**H2AZ1 Histone H2A in Sus scrofa**

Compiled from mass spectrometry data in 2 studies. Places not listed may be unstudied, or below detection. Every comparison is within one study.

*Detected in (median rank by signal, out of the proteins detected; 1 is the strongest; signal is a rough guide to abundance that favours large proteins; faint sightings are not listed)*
small intestine submucosa; no. 480 of 1300 (1 study)
vocal fold; no. 960 of 1600 (1 study)
heart; no. 940 of 1400 (1 study)